**LOC100280060 (Glutathione peroxidase) in Zea mays**

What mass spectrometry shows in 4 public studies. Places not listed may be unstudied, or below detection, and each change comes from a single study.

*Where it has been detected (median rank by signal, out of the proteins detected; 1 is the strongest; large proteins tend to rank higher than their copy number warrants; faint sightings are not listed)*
  leaf | no. 360 of 1700 (1 study)
  leaf (Zea mays with Bipolaris maydis) | no. 400 of 680 (1 study)
  root | no. 1200 of 2200 (1 study)

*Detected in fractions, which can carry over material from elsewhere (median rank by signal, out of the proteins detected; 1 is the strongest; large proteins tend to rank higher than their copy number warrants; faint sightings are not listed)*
  root, soluble fraction | no. 200 of 1100 (1 study)

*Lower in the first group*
  leaves of drought-sensitive popcorn inbred line L61 (Zea mays var. everta) | water stress vs well-watered | 1.7× (n=3)